PE O-17:1_22:6

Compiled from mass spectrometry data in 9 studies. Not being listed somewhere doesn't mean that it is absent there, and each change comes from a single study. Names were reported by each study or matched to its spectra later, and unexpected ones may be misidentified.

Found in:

whole body (Haemonchus contortus) — 1 study
HEK293 cells (Homo sapiens) — 1 study
tongue (Homo sapiens) — 1 study
A549 cells (Homo sapiens) — 1 study
A549 cells (Homo sapiens with Rickettsia parkeri) — 1 study
blood (Homo sapiens) — 1 study
heart (Mus musculus) — 1 study
adrenal gland (Mus musculus) — 1 study
brain (Mus musculus) — 1 study
brown adipose tissue (Mus musculus) — 1 study
ear skin (Mus musculus) — 1 study
kidney (Mus musculus) — 1 study
skeletal muscle (Mus musculus) — 1 study
small intestine (Mus musculus) — 1 study
lung airways (Mus musculus) — 1 study
optic tectum (Xenopus laevis) — 1 study

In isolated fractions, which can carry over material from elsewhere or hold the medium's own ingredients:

skeletal muscle, mitochondria (Mus musculus) — 1 study